# TG 53:0

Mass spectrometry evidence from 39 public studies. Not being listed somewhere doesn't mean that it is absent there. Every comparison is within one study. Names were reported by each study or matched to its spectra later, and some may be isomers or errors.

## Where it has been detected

blood plasma (Homo sapiens) | 8 studies
blood serum (Homo sapiens) | 4 studies
retina (Mus musculus) | 3 studies
sciatic nerve (Mus musculus) | 3 studies
Huh-7 Lok cells (Homo sapiens) | 2 studies
kidney (Mus musculus) | 2 studies
blood plasma (Mus musculus) | 2 studies
liver (Mus musculus) | 2 studies
blood plasma (Rattus norvegicus) | 2 studies
eggs (Aedes albopictus) | 1 study
bulb (Allium sativum) | 1 study
fruit (Fragaria x ananassa) | 1 study
Huh7 cells (Homo sapiens) | 1 study
GSC 8-11 cells (Homo sapiens) | 1 study
pancreatic cyst fluid (Homo sapiens) | 1 study
skeletal muscle (Homo sapiens) | 1 study
muscle (Homo sapiens) | 1 study
subcutaneous adipose tissue (Homo sapiens) | 1 study
visceral adipose tissue (Homo sapiens) | 1 study
prostate (Homo sapiens) | 1 study
22Rv1 cells (Homo sapiens) | 1 study
Hep3B cells (Homo sapiens) | 1 study
leaf (Lactuca sativa) | 1 study
fruit (Malus domestica) | 1 study
dorsal root ganglion (Mus musculus) | 1 study
macrophages (Mus musculus) | 1 study
skeletal muscle (Mus musculus) | 1 study
lung airways (Mus musculus) | 1 study
inguinal adipose tissue (Mus musculus) | 1 study
perigonadal adipose tissue (Mus musculus) | 1 study
leaf (Ocimum basilicum) | 1 study
supraspinatus muscle (Rattus norvegicus) | 1 study
distal colon (Rattus norvegicus) | 1 study
colon (Rattus norvegicus) | 1 study
intestinal neoplasm (Rattus norvegicus) | 1 study
blood serum (Rattus norvegicus) | 1 study
fruit (Solanum lycopersicum) | 1 study

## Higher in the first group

after meal vs before meal, control low-fat diet [blood plasma of rats fed a low-fat control diet]: 1.9× (n=10)
high-fat diet vs low-fat control diet, before meal [blood plasma of rats fed a high-fat diet vs blood plasma of rats fed a low-fat control diet]: 2.8× (n=10)
high-fat diet vs control diet, at 16 weeks [dorsal root ganglia of male C57BL/6 mice]: 2.9× (n=10)
high-fat diet vs control diet, at 24 weeks [dorsal root ganglia of male C57BL/6 mice]: 3.9× (n=10)
high-fat diet vs control diet after lactation, control diet from mother and during lactation [liver of adult male C57BL/6JRcc mice]: 3× (n=3)
60 days after rotator cuff tear vs before tear [left supraspinatus muscle of rats]: 3.6× (n=5)

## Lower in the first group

1 month vs baseline on the Ornish diet [plasma of obese postmenopausal breast cancer survivors on the Ornish diet weight-loss program]: 1.6× (n=10)
diet reversal to 10% fat vs continued high-fat diet, at 24 weeks [dorsal root ganglia of male C57BL/6 mice]: 2.8× (n=10)
oleic acid (24 h) vs basal medium, in wild-type PNPLA3 cells [human Hep3B cells expressing wild-type PNPLA3]: 2.5× (n=12)